**IgLON family member 5 (Iglon5) in Mus musculus**

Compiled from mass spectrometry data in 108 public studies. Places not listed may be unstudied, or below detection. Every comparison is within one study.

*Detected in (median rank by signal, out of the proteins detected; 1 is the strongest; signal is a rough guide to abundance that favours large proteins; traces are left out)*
• cerebrospinal fluid  #420 of 1800 (5 studies, 270 to 450)
• kidney glomerulus  #2200 of 8800 (1 study)
• brainstem  #1700 of 5000 (2 studies, 1500 to 1900)
• spinal cord  #1800 of 5300 (2 studies, 1500 to 2200)
• hippocampal neurons  #2200 of 7300 (2 studies, 2100 to 2300)
• cerebellum  #2200 of 6300 (6 studies, 1400 to 3000)
• retina  #2000 of 4600 (8 studies, middle half 1600 to 2500)
• cortical neurons  #2300 of 5800 (6 studies, 1300 to 3800)
• neural retina  #2600 of 6200 (2 studies, 1800 to 3400)
• hypothalamus  #2700 of 6300 (5 studies, 2000 to 2900)
• glomerulus  #2700 of 6300 (3 studies, 2000 to 5000)
• dentate gyrus  #2400 of 4700 (1 study)
• hippocampus  #2800 of 6300 (14 studies, middle half 2500 to 3400)
• brain  #2800 of 6000 (25 studies, middle half 2100 to 3500)
• embryonic cerebral cortex  #2900 of 6200 (2 studies, 2800 to 3000)
• midbrain  #2700 of 5100 (1 study)
• olfactory bulb  #2800 of 5200 (2 studies, 1900 to 3800)
• cerebral cortex  #3300 of 6500 (10 studies, middle half 1800 to 3600)
• cortical cultures (Mus musculus with Human alphaherpesvirus 1)  #2600 of 4100 (1 study)
• thalamus  #3800 of 8800 (1 study)
• frontal cortex  #3000 of 5400 (2 studies, 2100 to 4000)
• dorsal root ganglion  #3900 of 8800 (2 studies, 3000 to 4900)
• prefrontal cortex  #3000 of 5100 (3 studies, 3000 to 3100)
• primary neurons  #4100 of 9200 (1 study)
• cortical cultures  #2900 of 4200 (1 study)
• striatum  #3500 of 6100 (6 studies, 2600 to 4800)
• podocytes  #3900 of 7400 (1 study)
• sciatic nerve  #4200 of 7100 (2 studies, 3700 to 4800)
• lung fibroblasts  #4400 of 7100 (1 study)
• NIH-3T3 cells  #4500 of 6800 (1 study)
• embryonic fibroblasts  #5200 of 8800 (1 study)
• liver  #5100 of 8100 (2 studies, 3400 to 6700)
• glomeruli  #6200 of 9700 (1 study)

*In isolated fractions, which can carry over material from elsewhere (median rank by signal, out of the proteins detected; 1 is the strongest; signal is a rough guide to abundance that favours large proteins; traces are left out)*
• frontal cortex, synaptosomes  #780 of 3100 (1 study)
• retina, membranes  #1200 of 4200 (1 study)
• brain and spinal cord, myelin  #1200 of 4400 (1 study)

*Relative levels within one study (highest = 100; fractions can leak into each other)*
• brain 100, liver 23, kidney 14
• brain 100, liver 26, kidney 15
• dorsal spinal cord 100, dorsal root ganglion 14, paw skin 14, sciatic nerve 12
• tectum 100, cerebellum 82, striatum 66, olfactory bulb 55, down to hippocampus 43

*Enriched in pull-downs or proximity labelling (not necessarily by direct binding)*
• anti-IgLON5 antibody-induced IgLON5 cluster proximity labeling vs control IgG labeling, in primary hippocampal neurons from wild-type neonatal mice cultured to DIV12, biotinylated by antibody-guided proximity labeling: 3-fold (n=4)

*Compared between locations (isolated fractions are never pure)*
• brain capillary fraction vs whole brain lysate, in Mus musculus: 11-fold lower (n=4)
• cerebellum vs hippocampus, males, in Mus musculus synaptic membranes: 2.3-fold higher (n=4)
• cerebellum vs frontal cortex, in Mus musculus: 1.8-fold higher (n=8)
• dorsal spinal cord vs dorsal root ganglia, in Mus musculus: 7.2-fold higher (n=6)
• kidney vs brain, in Mus musculus: 7-fold lower (n=2)
• kidney vs brain, in Mus musculus: 6.9-fold lower (n=2)
• liver vs brain, in Mus musculus: 4.4-fold lower (n=2)
• liver vs brain, in Mus musculus: 3.9-fold lower (n=2)